Serum metabolites after a 4 h morning fast versus the fed state in SIRT1-overexpressing male mice

Male mice aged 15 months that overexpress the NAD+-dependent deacetylase SIRT1 were sampled after a 4 h morning fast and in the fed state. Their serum was profiled by gas chromatography–mass spectrometry.

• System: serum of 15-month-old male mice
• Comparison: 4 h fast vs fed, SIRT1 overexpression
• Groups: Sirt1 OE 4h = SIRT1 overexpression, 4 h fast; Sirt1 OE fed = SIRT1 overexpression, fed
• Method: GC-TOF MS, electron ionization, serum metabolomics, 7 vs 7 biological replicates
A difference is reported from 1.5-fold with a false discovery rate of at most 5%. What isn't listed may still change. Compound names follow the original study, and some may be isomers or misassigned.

Of 129 compounds compared, 12 were higher and 20 lower in “Sirt1 OE 4h” than in “Sirt1 OE fed”.

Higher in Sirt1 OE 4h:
{"Metabolite": "Palmitoleic acid", "Fold change": "5.5x", "Same direction in": "7/7"}
{"Metabolite": "N-Acetylglycine", "Fold change": "3.1x", "Same direction in": "7/7"}
{"Metabolite": "p-Tolyl glucuronide", "Fold change": "3x", "Same direction in": "7/7"}
{"Metabolite": "Mannose", "Fold change": "3x", "Same direction in": "7/7"}
{"Metabolite": "Oleic acid", "Fold change": "2.6x", "Same direction in": "7/7"}
{"Metabolite": "Linoleic acid", "Fold change": "2.6x", "Same direction in": "7/7"}
{"Metabolite": "Myristic acid", "Fold change": "2x", "Same direction in": "7/7"}
{"Metabolite": "Arachidonic acid", "Fold change": "1.9x", "Same direction in": "7/7"}
{"Metabolite": "Gondoic acid", "Fold change": "1.8x", "Same direction in": "7/7"}
{"Metabolite": "Glycerol", "Fold change": "1.8x", "Same direction in": "7/7"}
{"Metabolite": "Allantoic acid", "Fold change": "1.7x", "Same direction in": "7/7"}
{"Metabolite": "Pseudouridine", "Fold change": "1.6x", "Same direction in": "7/7"}

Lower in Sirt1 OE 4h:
{"Name": "Proline", "Fold change": "3.6x", "Same direction in": "7/7"}
{"Name": "Glycerol 3-galactoside", "Fold change": "3.1x", "Same direction in": "7/7"}
{"Name": "Tyrosine", "Fold change": "2.8x", "Same direction in": "7/7"}
{"Name": "Hydrocinnamic acid", "Fold change": "2.8x", "Same direction in": "7/7"}
{"Name": "Pinitol", "Fold change": "2.7x", "Same direction in": "6/7"}
{"Name": "Gluconic acid", "Fold change": "2.4x", "Same direction in": "7/7"}
{"Name": "Threonine", "Fold change": "2.2x", "Same direction in": "7/7"}
{"Name": "Methionine", "Fold change": "2.1x", "Same direction in": "7/7"}
{"Name": "Histidine", "Fold change": "2x", "Same direction in": "7/7"}
{"Name": "Serine", "Fold change": "2x", "Same direction in": "7/7"}
{"Name": "Alanine", "Fold change": "1.9x", "Same direction in": "6/7"}
{"Name": "Pyruvic acid", "Fold change": "1.9x", "Same direction in": "6/7"}
{"Name": "Valine", "Fold change": "1.9x", "Same direction in": "7/7"}
{"Name": "MG 18:1", "Fold change": "1.8x", "Same direction in": "7/7"}
{"Name": "Ornithine", "Fold change": "1.8x", "Same direction in": "7/7"}
{"Name": "Leucine", "Fold change": "1.7x", "Same direction in": "7/7"}
{"Name": "Aspartic acid", "Fold change": "1.6x", "Same direction in": "7/7"}
{"Name": "Hippuric acid", "Fold change": "1.6x", "Same direction in": "6/7"}
{"Name": "Phenylalanine", "Fold change": "1.6x", "Same direction in": "7/7"}
{"Name": "Tryptophan", "Fold change": "1.6x", "Same direction in": "7/7"}

Rises in free fatty acids (palmitoleic, oleic, linoleic, myristic) and glycerol mark the onset of lipolysis. Glucogenic amino acids such as proline, alanine, serine and threonine decrease, as does pyruvate.